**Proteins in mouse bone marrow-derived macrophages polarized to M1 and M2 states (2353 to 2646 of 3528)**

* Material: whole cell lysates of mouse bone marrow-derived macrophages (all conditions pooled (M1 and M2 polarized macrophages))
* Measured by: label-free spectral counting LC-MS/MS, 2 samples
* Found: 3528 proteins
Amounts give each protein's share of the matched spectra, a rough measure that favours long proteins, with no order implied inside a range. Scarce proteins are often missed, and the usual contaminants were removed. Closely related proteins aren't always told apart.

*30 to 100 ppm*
Putative protein-lysine deacylase ABHD14B (Abhd14b); Acyl-coenzyme A thioesterase 13 (Acot13); Acyl-coenzyme A thioesterase 8 (Acot8); Acylphosphatase-1 (Acyp1); Gamma-adducin (Add3); Adipose-secreted signaling protein (Adissp); Arf-GAP domain and FG repeat-containing protein 2 (Agfg2); Protein argonaute-2 (Ago2); RAC-alpha serine/threonine-protein kinase (Akt1); Delta-aminolevulinic acid dehydratase (Alad); Methylmalonate-semialdehyde/malonate-semialdehyde dehydrogenase [acylating], mitochondrial (Aldh6a1); AP-1 complex subunit sigma-1A (Ap1s1); AP-3 complex subunit sigma-1 (Ap3s1); MICOS complex subunit Mic26 (Apoo); ADP-ribosylation factor 4 (Arf4); Rho GTPase-activating protein 10 (Arhgap10); ADP-ribosylation factor-like protein 2 (Arl2); ADP-ribosylation factor-like protein 3 (Arl3); ADP-ribosylation factor-like protein 6-interacting protein 1 (Arl6ip1); Arf-GAP with SH3 domain, ANK repeat and PH domain-containing protein 1 (Asap1); Outer mitochondrial transmembrane helix translocase (Atad1); ATPase family AAA domain-containing protein 3A (Atad3a).
Cyclic AMP-dependent transcription factor ATF-3 (Atf3); ATP synthase F(1) complex subunit delta, mitochondrial (Atp5f1d); ATP synthase F(1) complex subunit epsilon, mitochondrial (Atp5f1e); ATP synthase F(0) complex subunit k, mitochondrial (Atp5mk); Ataxin-2 (Atxn2); Protein bicaudal D homolog 2 (Bicd2); Biogenesis of lysosome-related organelles complex 1 subunit 3 (Bloc1s3); B-TFIID TATA-box binding protein associated factor 1 (Btaf1); Protein BUD31 homolog (Bud31); Carbonic anhydrase 2 (Ca2); Caspase recruitment domain-containing protein 9 (Card9); Calcium-regulated heat stable protein 1 (Carhsp1); Cell surface glycoprotein CD200 receptor 1 (Cd200r1); Leukocyte surface antigen CD47 (Cd47); CD63 antigen (Cd63); CD81 antigen (Cd81); Complement component C1q receptor (Cd93); Parafibromin (Cdc73); Cyclin-dependent kinase 2 (Cdk2); CCAAT/enhancer-binding protein beta (Cebpb); Cell surface hyaluronidase (Cemip2); Ceramide synthase 6 (Cers6).
Mitochondrial intermembrane space import and assembly protein 40 (Chchd4); Chromatin target of PRMT1 protein (Chtop); Cytosolic iron-sulfur assembly component 2B (Ciao2b); Cytoskeleton-associated protein 5 (Ckap5); Chloride channel CLIC-like protein 1 (Clcc1); C-type lectin domain family 10 member A (Clec10a); Methylosome subunit pICln (Clns1a); N-acylneuraminate cytidylyltransferase (Cmas); Calponin-3 (Cnn3); CB1 cannabinoid receptor-interacting protein 1 (Cnrip1); Conserved oligomeric Golgi complex subunit 2 (Cog2); Conserved oligomeric Golgi complex subunit 5 (Cog5); Conserved oligomeric Golgi complex subunit 7 (Cog7); COMM domain-containing protein 2 (Commd2); COMM domain-containing protein 9 (Commd9); Cytochrome c oxidase subunit 7A2, mitochondrial (Cox7a2); Casein kinase I isoform alpha (Csnk1a1); Casein kinase II subunit alpha' (Csnk2a2); C-terminal-binding protein 2 (Ctbp2); RNA polymerase II subunit A C-terminal domain phosphatase (Ctdp1); Catenin alpha-1 (Ctnna1); Beta-catenin-like protein 1 (Ctnnbl1).
Cullin-4A (Cul4a); Death domain-associated protein 6 (Daxx); DENN domain-containing protein 4B (Dennd4b); Dehydrogenase/reductase SDR family member 7 (Dhrs7); DIS3-like exonuclease 2 (Dis3l2); Disks large-associated protein 4 (Dlgap4); DmX-like protein 1 (Dmxl1); DnaJ homolog subfamily A member 3, mitochondrial (Dnaja3); DnaJ homolog subfamily C member 11 (Dnajc11); Zinc finger protein ubi-d4 (Dpf2); Dr1-associated corepressor (Drap1); Dynein light chain Tctex-type 1 (Dynlt1); Enoyl-CoA delta isomerase 1, mitochondrial (Eci1); Enoyl-CoA delta isomerase 2 (Eci2); Elongation factor-like GTPase 1 (Efl1); Protein EFR3 homolog A (Efr3a); Eukaryotic translation initiation factor 1A, X-chromosomal (Eif1ax); Translation initiation factor eIF2B subunit gamma (Eif2b3); ER membrane protein complex subunit 4 (Emc4); Enolase-phosphatase E1 (Enoph1); Exocyst complex component 8 (Exoc8); FAS-associated death domain protein (Fadd).
Protein FAM136A (Fam136a); Protein FAM162A (Fam162a); Fatty acyl-CoA reductase 1 (Far1); RNA-binding protein FXR2 (Fxr2); 1,4-alpha-glucan-branching enzyme (Gbe1); GRIP and coiled-coil domain-containing protein 2 (Gcc2); Glutamate--cysteine ligase catalytic subunit (Gclc); PDZ domain-containing protein GIPC1 (Gipc1); Predicted gene 5431 (Gm5431); Golgin subfamily A member 5 (Golga5); Glutamate-rich WD repeat-containing protein 1 (Grwd1); GTP-binding protein 4 (Gtpbp4); Histone H2AX (H2ax); Hydroxyacylglutathione hydrolase, mitochondrial (Hagh); HEAT repeat-containing protein 5B (Heatr5b); Heme-binding protein 1 (Hebp1); High mobility group protein B3 (Hmgb3); Hydroxymethylglutaryl-CoA synthase, cytoplasmic (Hmgcs1); Histamine N-methyltransferase (Hnmt); Homer protein homolog 3 (Homer3); Histone PARylation factor 1 (Hpf1); Protein HTATIP2 (Htatip2).
Huntingtin (Htt); Interferon inducible GTPase 1C (Iigp1c); Inhibitor of nuclear factor kappa-B kinase subunit beta (Ikbkb); NF-kappa-B essential modulator (Ikbkg); Protein IMPACT (Impact); Inositol polyphosphate 1-phosphatase (Inpp1); Integrin alpha-M (Itgam); Integrin beta-3 (Itgb3); Ragulator complex protein LAMTOR4 (Lamtor4); LanC-like protein 2 (Lancl2); La-related protein 7 (Larp7); LEM domain-containing protein 2 (Lemd2); Lysophosphatidylcholine acyltransferase 2 (Lpcat2); Leucine-rich repeat and calponin homology domain-containing protein 1 (Lrch1); Leucine-rich repeat flightless-interacting protein 2 (Lrrfip2); U6 snRNA-associated Sm-like protein LSm2 (Lsm2); Lanosterol synthase (Lss); Mucosa-associated lymphoid tissue lymphoma translocation protein 1 homolog (Malt1); Mitogen-activated protein kinase kinase kinase kinase 4 (Map4k4); Microfibrillar-associated protein 1A (Mfap1a); Alpha-1,3-mannosyl-glycoprotein 2-beta-N-acetylglucosaminyltransferase (Mgat1); Myeloid cell nuclear differentiation antigen-like protein (Mndal).
3-mercaptopyruvate sulfurtransferase (Mpst); Methylthioribose-1-phosphate isomerase (Mri1); Large ribosomal subunit protein uL10m (Mrpl10); Large ribosomal subunit protein uL23m (Mrpl23); Large ribosomal subunit protein mL44 (Mrpl44); Large ribosomal subunit protein mL65 (Mrps30); Small ribosomal subunit protein mS34 (Mrps34); Small ribosomal subunit protein bS6m (Mrps6); DNA mismatch repair protein Msh6 (Msh6); Myotubularin-related protein 9 (Mtmr9); Myeloid differentiation primary response protein MyD88 (Myd88); Myeloid-derived growth factor (Mydgf); NADH dehydrogenase [ubiquinone] 1 alpha subcomplex subunit 6 (Ndufa6); NADH dehydrogenase [ubiquinone] 1 alpha subcomplex subunit 7 (Ndufa7); Acyl carrier protein, mitochondrial (Ndufab1); NADH dehydrogenase [ubiquinone] 1 beta subcomplex subunit 11, mitochondrial (Ndufb11); NADH dehydrogenase [ubiquinone] 1 beta subcomplex subunit 4 (Ndufb4); NADH dehydrogenase [ubiquinone] 1 beta subcomplex subunit 6 (Ndufb6); Ribosome quality control complex subunit NEMF (Nemf); NFU1 iron-sulfur cluster scaffold homolog, mitochondrial (Nfu1); Nuclear transcription factor, X-box binding-like 1 (Nfxl1); Protein NipSnap homolog 2 (Nipsnap2).
NmrA-like family domain-containing protein 1 (Nmral1); Neuropilin-2 (Nrp2); Nuclear ubiquitous casein and cyclin-dependent kinase substrate 1 (Nucks1); Diphosphoinositol polyphosphate phosphohydrolase 1 (Nudt3); ADP-sugar pyrophosphatase (Nudt5); ADP-ribose pyrophosphatase, mitochondrial (Nudt9); Nucleoporin p58/p45 (Nup58); 2'-5'-oligoadenylate synthase 2 (Oas2); Phosphofurin acidic cluster sorting protein 2 (Pacs2); Bifunctional 3'-phosphoadenosine 5'-phosphosulfate synthase 2 (Papss2); Protein mono-ADP-ribosyltransferase PARP4 (Parp4); PEST proteolytic signal-containing nuclear protein (Pcnp); Programmed cell death protein 10 (Pdcd10); Pescadillo homolog (Pes1); Prefoldin subunit 4 (Pfdn4); Prefoldin subunit 6 (Pfdn6); 6-phosphofructo-2-kinase/fructose-2,6-bisphosphatase 4 (Pfkfb4); Piezo-type mechanosensitive ion channel component 1 (Piezo1); GPI-anchor transamidase (Pigk); Phosphoinositide 3-kinase regulatory subunit 4 (Pik3r4); Peptidyl-prolyl cis-trans isomerase NIMA-interacting 4 (Pin4); 1-phosphatidylinositol 4,5-bisphosphate phosphodiesterase beta-3 (Plcb3).
Pleckstrin homology domain-containing family A member 2 (Plekha2); Pleckstrin homology domain-containing family F member 2 (Plekhf2); Plasminogen receptor (KT) (Plgrkt); Protein O-glucosyltransferase 1 (Poglut1); DNA-directed RNA polymerase II subunit RPB3 (Polr2c); DNA-directed RNA polymerases I, II, and III subunit RPABC3 (Polr2h); Peptidyl-prolyl cis-trans isomerase E (Ppie); Inositol hexakisphosphate and diphosphoinositol-pentakisphosphate kinase 2 (Ppip5k2); Protein phosphatase 1 regulatory subunit 14B (Ppp1r14b); Nuclear inhibitor of protein phosphatase 1 (Ppp1r8); Serine/threonine-protein phosphatase 2A catalytic subunit alpha isoform (Ppp2ca); Polyglutamine-binding protein 1 (Pqbp1); DNA primase large subunit (Prim2); cAMP-dependent protein kinase catalytic subunit beta (Prkacb); Protein arginine N-methyltransferase 3 (Prmt3); PH and SEC7 domain-containing protein 4 (Psd4); Presenilin-2 (Psen2); Proteasome subunit beta type-9 (Psmb9); Tyrosine-protein phosphatase non-receptor type 12 (Ptpn12); Tyrosine-protein phosphatase non-receptor type 18 (Ptpn18); Signal recognition particle 19 kDa protein (Q8BZ07); Ras-related protein Rab-22A (Rab22a).
Rab GTPase-binding effector protein 1 (Rabep1); Rab GTPase-activating protein 1 (Rabgap1); Rab5 GDP/GTP exchange factor (Rabgef1); Ran-binding protein 9 (Ranbp9); Ras-related protein Rap-2a (Rap2a); RNA-binding protein 12 (Rbm12); Splicing factor 45 (Rbm17); RNA-binding protein 27 (Rbm27); CapZ-interacting protein (Rcsd1); Replication factor C subunit 1 (Rfc1); Replication factor C subunit 4 (Rfc4); Mitochondrial Rho GTPase 1 (Rhot1); RILP-like protein 2 (Rilpl2); 2-5A-dependent ribonuclease (Rnasel); Rho-associated protein kinase 1 (Rock1); Protein XRP2 (Rp2); Ribosomal protein eL22-like 1 (Rpl22l1); Large ribosomal subunit protein eL29 (Rpl29); Large ribosomal subunit protein eL42 (Rpl36a); Large ribosomal subunit protein P1 (Rplp1); Regulation of nuclear pre-mRNA domain-containing protein 1B (Rprd1b); Small ribosomal subunit protein eS27-like (Rps27l).
RNA 3'-terminal phosphate cyclase (RtcA); Protein RUFY3 (Rufy3); SAM and SH3 domain-containing protein 3 (Sash3); Myotubularin-related protein 5 (Sbf1); Secretory carrier-associated membrane protein 2 (Scamp2); N-terminal kinase-like protein (Scyl1); Signal peptidase complex catalytic subunit SEC11C (Sec11c); Septin-6 (Septin6); Splicing factor 3B subunit 4 (Sf3b4); SHC-transforming protein 1 (Shc1); Sigma non-opioid intracellular receptor 1 (Sigmar1); Superkiller complex protein 2 (Skic2); Monocarboxylate transporter 4 (Slc16a3); Neutral amino acid transporter B(0) (Slc1a5); Mitochondrial carnitine/acylcarnitine carrier protein (Slc25a20); Solute carrier family 2, facilitated glucose transporter member 1 (Slc2a1); Acetyl-coenzyme A transporter 1 (Slc33a1); Zinc transporter SLC39A7 (Slc39a7); Large neutral amino acids transporter small subunit 4 (Slc43a2); Solute carrier family 4 (anion exchanger), member 1, adaptor protein (Slc4a1ap); Schlafen family member 9 (Slfn9); Structural maintenance of chromosomes protein 4 (Smc4).
Cyclic GMP-AMP phosphodiesterase SMPDL3A (Smpdl3a); Sorting nexin-17 (Snx17); Signal peptide peptidase-like 2A (Sppl2a); Serine/arginine-rich splicing factor 10 (Srsf10); Serine/arginine-rich splicing factor 9 (Srsf9); Single-stranded DNA-binding protein, mitochondrial (Ssbp1); Striatin-3 (Strn3); Striatin-4 (Strn4); Syntaxin-4 (Stx4); Syntaxin-8 (Stx8); Inactive C-alpha-formylglycine-generating enzyme 2 (Sumf2); Small ubiquitin-related modifier 1 (Sumo1); Pre-mRNA-splicing factor SYF2 (Syf2); Nesprin-1 (Syne1); Nesprin-3 (Syne3); Transforming acidic coiled-coil-containing protein 1 (Tacc1); Transducin beta-like protein 2 (Tbl2); THO complex subunit 5 homolog (Thoc5); Mitochondrial import inner membrane translocase subunit TIM44 (Timm44); Mitochondrial import inner membrane translocase subunit Tim8 B (Timm8b); Triokinase/FMN cyclase (Tkfc); Putative divalent cation/proton antiporter TMEM165 (Tmem165).
TATA element modulatory factor (Tmf1); Thioredoxin-related transmembrane protein 1 (Tmx1); Thioredoxin-related transmembrane protein 2 (Tmx2); Thioredoxin-related transmembrane protein 4 (Tmx4); Toll-interacting protein (Tollip); Torsin-1A-interacting protein 2 (Tor1aip2); Transformer-2 protein homolog alpha (Tra2a); Translocating chain-associated membrane protein 1 (Tram1); Trafficking protein particle complex subunit 2-like protein (Trappc2l); Trafficking protein particle complex subunit 4 (Trappc4); TRIO and F-actin-binding protein (Triobp); Cdc42-interacting protein 4 (Trip10); Thyroid hormone receptor interactor 11 (Trip11); Tubulin alpha-4A chain (Tuba4a); Ubiquitin-conjugating enzyme E2 G2 (Ube2g2); E3 UFM1-protein ligase 1 (Ufl1); E3 ubiquitin-protein ligase UHRF2 (Uhrf2); Protein unc-93 homolog B1 (Unc93b1); Cytochrome b-c1 complex subunit 9 (Uqcr10); Uroporphyrinogen decarboxylase (Urod); Ubiquitin carboxyl-terminal hydrolase 19 (Usp19); Ubiquitin carboxyl-terminal hydrolase 24 (Usp24).
Vesicle-associated membrane protein 7 (Vamp7); Guanine nucleotide exchange factor VAV3 (Vav3); Vacuolar protein sorting-associated protein 52 homolog (Vps52); Serine/threonine-protein kinase VRK1 (Vrk1); WW domain-binding protein 2 (Wbp2); WD repeat-containing protein 82 (Wdr82); Protein archease (Zbtb8os); E3 ubiquitin-protein ligase ZNRF2 (Znrf2).